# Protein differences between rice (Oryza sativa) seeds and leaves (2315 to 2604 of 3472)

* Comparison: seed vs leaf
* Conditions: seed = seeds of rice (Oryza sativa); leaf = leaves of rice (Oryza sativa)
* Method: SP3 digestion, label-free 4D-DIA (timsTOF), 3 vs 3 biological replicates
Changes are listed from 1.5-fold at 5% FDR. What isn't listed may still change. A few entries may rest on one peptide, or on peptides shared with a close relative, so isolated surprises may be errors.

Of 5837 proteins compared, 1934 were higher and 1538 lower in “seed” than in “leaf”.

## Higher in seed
symbol,protein_name,fold
Os01g0772800,Signal recognition particle 54 kDa protein,2.2x
RIC1,Ras-related protein RIC1,2.2x
Os12g0235800,argininosuccinate synthase,2.2x
Os08g0338700,GrpE protein homolog,2.2x
Os05g0368300,40S ribosomal protein S4,2.2x
PPDK2,"Pyruvate, phosphate dikinase 2",2.2x
OsJ_30048,alpha-L-fucosidase,2.2x
OsJ_06037,Protein kinase domain-containing protein,2.2x
Os02g0785800,Os02g0785800 protein,2.2x
MRS2-C,Magnesium transporter MRS2-C,2.2x
Os01g0511300,Os01g0511300 protein,2.2x
Os07g0573800,Os07g0573800 protein,2.2x
RPS4,Small ribosomal subunit protein eS4,2.2x
OJ1364E02.5,phosphopyruvate hydratase,2.2x
Os11g0120600,Bis(5'-adenosyl)-triphosphatase,2.2x
Os01g0624000,Neutral ceramidase,2.2x
Os01g0880300,Pectinesterase,2.2x
Os03g0297100,40S ribosomal protein S7,2.2x
Os02g0676000,Os02g0676000 protein,2.2x
Os07g0571600,Chalcone--flavanone isomerase,2.2x
Os02g0224400,Xaa-Pro dipeptidase,2.2x
GER3,Germin-like protein 8-2,2.2x
Os01g0834700,Zinc finger CCCH domain-containing protein 11,2.2x
Os03g0166000,Os03g0166000 protein,2.2x
Os07g0191700,Os07g0191700 protein,2.2x
Os06g0486800,"Formate dehydrogenase 1, mitochondrial",2.2x
APR1,"Probable 5'-adenylylsulfate reductase 1, chloroplastic",2.2x
Os08g0159800,Zinc finger CCCH domain-containing protein 56,2.2x
OsJ_12383,TOG domain-containing protein,2.2x
Os03g0707900,Chloroplast protein-translocon-like protein,2.2x
HRL,HRL protein,2.2x
OJ1612_A04.102,Os07g0546100 protein,2.2x
OJ1017C11.7,Squalene monooxygenase,2.2x
OsJ_00497,Uncharacterized protein,2.2x
D2HGDH,"Probable D-2-hydroxyglutarate dehydrogenase, mitochondrial",2.2x
P0577B11.122,"NADH dehydrogenase [ubiquinone] iron-sulfur protein 6, mitochondrial",2.2x
Os11g0140600,Os11g0140600 protein,2.2x
Os06g0221200,Annexin,2.2x
OsJ_08407,"phosphoglycerate mutase (2,3-diphosphoglycerate-dependent)",2.2x
Os03g0840900,Os03g0840900 protein,2.2x
OSJNBa0083M08.3,AP complex subunit sigma,2.2x
P0510F03.13-1,glutamine--tRNA ligase,2.2x
Os06g0508700,Probable methionine--tRNA ligase,2.2x
Os02g0135600,Os02g0135600 protein,2.2x
Os04g0530600,"Thioredoxin M2, chloroplastic",2.2x
Os12g0110300,Os12g0110300 protein,2.2x
ITPK5,Inositol-tetrakisphosphate 1-kinase 5,2.2x
QS,"Quinolinate synthase, chloroplastic",2.2x
OsJ_05647,Isoleucyl-tRNA synthetase,2.2x
OsJ_00432,Uncharacterized protein,2.2x
CPK5,Calcium-dependent protein kinase 5,2.2x
OsJ_04843,RING-type domain-containing protein,2.2x
Os05g0543700,DnaJ,2.2x
MOCS2,Molybdopterin synthase catalytic subunit,2.2x
Os10g0406800,Protein HGH1 homolog,2.2x
Os01g0555300,Os01g0555300 protein,2.2x
Os05g0105100,GTP-binding protein,2.2x
Os12g0560300,Os12g0560300 protein,2.2x
Os01g0179200,Os01g0179200 protein,2.2x
Os07g0283200,Os07g0283200 protein,2.2x
OsJ_28603,Uncharacterized protein,2.2x
OSJNBa0006L06.3,60S ribosomal protein L21,2.1x
Os04g0480100,Os04g0480100 protein,2.1x
OSJNBa0032G11.7,Os03g0843500 protein,2.1x
GLN1-3,Glutamine synthetase cytosolic isozyme 1-3,2.1x
OsJ_10415,Arogenate dehydratase,2.1x
Os05g0547850,Cell death-related protein,2.1x
OsJ_08818,Diphthine--ammonia ligase,2.1x
Os04g0672900,Os04g0672900 protein,2.1x
Os04g0412200,Ferredoxin,2.1x
Os06g0639500,Os06g0639500 protein,2.1x
Os04g0310500,Os04g0310500 protein,2.1x
Os12g0608600,Sulfurtransferase,2.1x
Os03g0390400,Cytochrome c oxidase subunit 6b-1,2.1x
Os08g0102700,Harpin-induced protein 1 family (HIN1)-like,2.1x
Os10g0135200,Os10g0135200 protein,2.1x
ISA3,"Isoamylase 3, chloroplastic",2.1x
Os09g0560300,Os09g0560300 protein,2.1x
OJ1165_F02.119,Betaine aldehyde dehydrogenase-like,2.1x
Os12g0566400,Os12g0566400 protein,2.1x
Os11g0592200,Os11g0592200 protein,2.1x
P0706E03.4-1,Eukaryotic translation initiation factor 5,2.1x
OJ1014_E09.28,60S ribosomal protein L4/L1,2.1x
Os05g0279400,RING-type E3 ubiquitin transferase,2.1x
Os01g0962400,Ubiquitin-fold modifier 1,2.1x
SSII-1,"Soluble starch synthase 2-1, chloroplastic/amyloplastic",2.1x
Os09g0296900,Os09g0296900 protein,2.1x
Os02g0506500,Ubiquitin-like modifier-activating enzyme 5,2.1x
OsJ_11292,Phospholipid/glycerol acyltransferase domain-containing protein,2.1x
Os01g0859200,Hydrolase,2.1x
Os01g0877300,Mitotic checkpoint protein,2.1x
Os10g0350500,Os10g0350500 protein,2.1x
OsJ_16488,Protein pelota homolog,2.1x
B1206D04.21-1,Os06g0731400 protein,2.1x
Os02g0175600,60S ribosomal protein L27a,2.1x
Os01g0586600,Os01g0586600 protein,2.1x
Os11g0538900,Citrate synthase,2.1x
RAB5A,Ras-related protein Rab5A,2.1x
Os11g0153800,40S ribosomal protein S25,2.1x
Os01g0168500,Os01g0168500 protein,2.1x
Os07g0172500,DNA-directed RNA polymerase II 13.6K chain,2.1x
OJ1066_B03.125,DNA topoisomerase I,2.1x
Os08g0513600,Os08g0513600 protein,2.1x
Os07g0162900,Os07g0162900 protein,2.1x
P0452F10.30-1,Eukaryotic translation initiation factor 3 subunit L,2.1x
PPOX1,"Protoporphyrinogen oxidase, chloroplastic",2.1x
OSK3,Serine/threonine protein kinase OSK3,2.1x
Os10g0478200,"Malate dehydrogenase, cytoplasmic",2.1x
Os01g0851700,"Alpha-1,4 glucan phosphorylase",2.1x
orfB,H(+)-transporting two-sector ATPase,2.1x
OJ1714_H10.149,Cell death associated protein,2.1x
Os01g0173100,Os01g0173100 protein,2.1x
Os06g0114500,Os06g0114500 protein,2.1x
PDIL1-5,Protein disulfide isomerase-like 1-5,2.1x
OsJ_35924,HECT-type E3 ubiquitin transferase,2.1x
Os05g0129900,Os05g0129900 protein,2.1x
Os08g0543900,Os08g0543900 protein,2.1x
Os04g0378200,Os04g0378200 protein,2.1x
PEX11-1,Peroxisomal membrane protein 11-1,2.1x
OsJ_16439,peptidyl-tRNA hydrolase,2.1x
OsJ_23024,GYF domain-containing protein,2.1x
OJA1212_C06.19,Os02g0104800 protein,2x
OsJ_28543,HECT-type E3 ubiquitin transferase,2x
OsJ_24930,eRF1 domain-containing protein,2x
Os04g0601700,V-type proton ATPase subunit G,2x
GOS2,Protein translation factor SUI1 homolog,2x
Os01g0363900,HASTY,2x
Os02g0119800,Os02g0119800 protein,2x
P0020E09.22-1,E3 ubiquitin-protein ligase listerin,2x
Os09g0509300,Os09g0509300 protein,2x
Os06g0219800,Serine/threonine-protein phosphatase 2A activator,2x
Os01g0600000,Os01g0600000 protein,2x
P0592C06.125,Eukaryotic translation initiation factor 3 subunit E,2x
OsJ_07697,MSP domain-containing protein,2x
NCBP,Eukaryotic translation initiation factor NCBP,2x
Os02g0798700,Os02g0798700 protein,2x
Os04g0349500,40S ribosomal protein S8,2x
SCAMP5,Secretory carrier-associated membrane protein 5,2x
OsJ_03983,40S ribosomal protein S23,2x
LOC_Os11g06860,At5g64090,2x
P0684C01.5-1,Eukaryotic translation initiation factor 3 subunit A,2x
CAM1-1,Calmodulin-1,2x
Os10g0369000,glutamate--tRNA ligase,2x
Os01g0314300,MCT-1 protein-like,2x
LOC_Os11g05700,"ABC transporter, putative",2x

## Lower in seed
gene,protein,fold
OJ1523_A02.4,Polyketide synthase,2x
APX7,"Probable L-ascorbate peroxidase 7, chloroplastic",2x
Os04g0609700,Os04g0609700 protein,2x
Os01g0750600,non-specific serine/threonine protein kinase,2x
Os07g0198300,Lipid transfer protein-like,2x
OJ1634_B10.107,Os07g0599000 protein,2x
Os02g0580500,Prohibitin,2x
OsJ_35000,Chalcone-flavonone isomerase family protein,2x
P0503D09.102,"NADH dehydrogenase [ubiquinone] flavoprotein 1, mitochondrial",2x
Os02g0714600,Ribose-phosphate pyrophosphokinase 4,2x
OsJ_31613,Protein kinase domain-containing protein,2x
PFK,ATP-dependent 6-phosphofructokinase,2x
P0565A07.136,Ethylene-responsive small GTP-binding protein,2x
Os03g0207900,Os03g0207900 protein,2x
P0575F10.6-1,Arginine/serine-rich splicing factor RSp41,2x
RAC5,Rac-like GTP-binding protein 5,2x
OsJ_35362,Amidase domain-containing protein,2x
OsJ_02609,Protein kinase domain-containing protein,2x
OsJ_01028,K Homology domain-containing protein,2x
OJ1699_E05.17,FYVE-type domain-containing protein,2x
Os02g0217500,Protein CLP1 homolog,2x
Os01g0952600,beta-galactosidase,2x
ACA9,"Probable calcium-transporting ATPase 9, plasma membrane-type",2x
Os02g0638400,Os02g0638400 protein,2x
Os03g0639700,Os03g0639700 protein,2x
Os03g0200700,SURF1-like protein,2x
Os04g0659500,Probable protein phosphatase 2C 45,2x
Os08g0282000,Os08g0282000 protein,2x
OsJ_18217,Uncharacterized protein,2x
Os02g0169900,Inositol-1-monophosphatase,2x
OsJ_31768,O-fucosyltransferase family protein,2x
OsGS3,Glutathione synthetase,2x
LOC_Os03g29350,"von Willebrand factor type A domain containing protein, expressed",2x
OsJ_19827,Acetyltransferase component of pyruvate dehydrogenase complex,2x
MTP3,Metal tolerance protein 3,2x
Os04g0689500,Os04g0689500 protein,2x
Os01g0754100,DNA-binding protein-related-like,2x
VATP-P1,V-type proton ATPase 16 kDa proteolipid subunit,2x
Os06g0607000,Os06g0607000 protein,2x
Os02g0198600,DNA-damage inducible protein,2x
OsJ_19146,"NADH dehydrogenase [ubiquinone] flavoprotein 2, mitochondrial",2x
Os08g0530000,Uridine kinase,2x
OJ1012B02.12,Os03g0265300 protein,2x
Os12g0548200,Os12g0548200 protein,2x
OsJ_09757,N-acetyltransferase domain-containing protein,2x
Os02g0562700,Gamma hydroxybutyrate dehydrogenase,2x
Os06g0715600,BRISC and BRCA1-A complex member 2,2x
VTE1,"Probable tocopherol cyclase, chloroplastic",1.9x
OsJ_00852,sterol 22-desaturase,1.9x
Os05g0566500,Eukaryotic translation initiation factor 3 subunit D,1.9x
Os01g0100700,Small ribosomal subunit protein uS7c,1.9x
Os06g0702800,3-phosphoinositide-dependent protein kinase-1-like,1.9x
SPP2,Sucrose-phosphatase 2,1.9x
NSF,Vesicle-fusing ATPase,1.9x
OsJ_09142,AP-2 complex subunit alpha,1.9x
OSJNBa0075A22.22,"Beta-1,3-glucanase",1.9x
OsJ_23539,Uncharacterized protein,1.9x
Os05g0543400,Farnesyl pyrophosphate synthase,1.9x
LOC_Os11g16320,ER membrane protein complex subunit 10,1.9x
CBT,Calmodulin-binding transcription activator CBT,1.9x
OsJ_02876,NAB domain-containing protein,1.9x
Os11g0270500,Os11g0270500 protein,1.9x
P0410E11.122,Pyrophosphate--fructose 6-phosphate 1-phosphotransferase subunit alpha,1.9x
Os01g0938200,Os01g0938200 protein,1.9x
OsJ_24922,SUMO-activating enzyme subunit,1.9x
OSJNBa0026E05.6,"Splicing factor 3b, subunit 3, 130kDa",1.9x
OsJ_08134,Trafficking protein particle complex subunit 11,1.9x
Os12g0573200,Os12g0573200 protein,1.9x
Os01g0507900,ATP-dependent Clp protease proteolytic subunit,1.9x
OsJ_06593,SNARE-interacting protein KEULE,1.9x
Os04g0459000,Os04g0459000 protein,1.9x
Os02g0586500,Small nuclear ribonucleoprotein Sm D1,1.9x
Os05g0528900,Large ribosomal subunit protein bL9c,1.9x
Os07g0134400,Os07g0134400 protein,1.9x
Os05g0405600,Os05g0405600 protein,1.9x
HMA4,Copper-transporting ATPase HMA4,1.9x
OsJ_20861,Fungal lipase-like domain-containing protein,1.9x
Os04g0385700,Branchpoint-bridging protein,1.9x
GATA20,GATA transcription factor 20,1.9x
Os07g0622200,Phospho-2-dehydro-3-deoxyheptonate aldolase,1.9x
Os03g0730000,Os03g0730000 protein,1.9x
Os01g0290100,Putative L-cysteine desulfhydrase 1,1.9x
Os05g0110300,Os05g0110300 protein,1.9x
Os07g0566200,Probable protein phosphatase 2C 64,1.9x
CCS,"Copper chaperone for superoxide dismutase, chloroplastic",1.9x
TRS130,Trafficking protein particle complex II-specific subunit 130 homolog,1.9x
OSJNBb0027B08.7,phosphoribosylformylglycinamidine cyclo-ligase,1.9x
Os03g0729200,Os03g0729200 protein,1.9x
Os11g0549700,S-acyltransferase,1.9x
TUBB4,Tubulin beta-4 chain,1.9x
OsJ_09447,RNA-binding S4 domain-containing protein,1.9x
Os05g0421300,Os05g0421300 protein,1.9x
CPA,N-carbamoylputrescine amidase,1.9x
OsJ_26871,serine--tRNA ligase,1.9x
Os03g0125800,Os03g0125800 protein,1.9x
Os06g0665100,Dreg-2 like protein,1.9x
Os04g0607000,OSJNBa0035M09.17 protein,1.9x
Os06g0607800,26S proteasome regulatory particle triple-A ATPase subunit4,1.9x
Os02g0774300,DnaK-type molecular chaperone,1.9x
Os01g0708100,Glycylpeptide N-tetradecanoyltransferase,1.9x
Os11g0199700,Os11g0199700 protein,1.9x
OsJ_36633,Mitochondrial import inner membrane translocase subunit Tim21,1.9x
Os02g0273000,Uridine kinase,1.9x
Os03g0708900,Os03g0708900 protein,1.9x
Os05g0494000,Os05g0494000 protein,1.9x
SUT2,Sucrose transport protein SUT2,1.9x
OsJ_19692,BED-type domain-containing protein,1.9x
OsJ_29182,4-coumarate--CoA ligase,1.9x
Os09g0481300,Os09g0481300 protein,1.9x
Os01g0200000,Autophagocytosis protein,1.9x
Os06g0623600,Cinnamoyl-CoA reductase,1.9x
Os01g0235300,Os01g0235300 protein,1.9x
Os06g0237300,Os06g0237300 protein,1.9x
RUB1/RUB2,Ubiquitin-NEDD8-like protein RUB1,1.9x
OsJ_05052,Diphosphomevalonate decarboxylase,1.9x
Os02g0805200,Proliferating cell nuclear antigen,1.9x
AIP1/AIP2,DEAD-box ATP-dependent RNA helicase 56,1.9x
OsJ_00159,Fructose-bisphosphate aldolase,1.9x
CIN2,"Beta-fructofuranosidase, insoluble isoenzyme 2",1.9x
OSJNBa0029C15.26,Uncharacterized protein,1.9x
Os08g0110500,RING-type E3 ubiquitin transferase,1.9x
Os03g0130500,Os03g0130500 protein,1.9x
Os07g0415200,Large ribosomal subunit protein uL23m,1.9x
Os06g0184800,Low temperature and salt responsive protein-like,1.9x
Os12g0629700,Thaumatin-like protein,1.9x
Os01g0871500,Os01g0871500 protein,1.9x
Os01g0110400,Acetoacetyl-coenzyme A thiolase,1.9x
OsJ_09540,USP domain-containing protein,1.9x
OsJ_15609,"Elongation factor G, chloroplastic",1.9x
ARP7,Actin-related protein 7,1.9x
Os08g0567000,Os08g0567000 protein,1.9x
Os09g0571400,Peptidyl-prolyl cis-trans isomerase,1.9x
OSJNBa0032G11.28,4-coumarate--CoA ligase,1.9x
OsJ_07386,Uncharacterized protein,1.9x
OSJNBa0041P03.3,Os10g0495000 protein,1.9x
Os11g0217300,Os11g0217300 protein,1.9x
OsJ_04408,Uncharacterized protein,1.9x
PDS,"15-cis-phytoene desaturase, chloroplastic/chromoplastic",1.8x
Os01g0925800,E2 ubiquitin-conjugating enzyme,1.8x
Os01g0673600,Os01g0673600 protein,1.8x
OSJNBb0072N21.10,Glycerol-3-phosphate dehydrogenase,1.8x
Os08g0374000,Os08g0374000 protein,1.8x
OSJNBb0021G19.14,Leucine-rich receptor-like protein kinase,1.8x
Os02g0245100,Peroxin-7,1.8x
OsJ_07113,L-ascorbate peroxidase,1.8x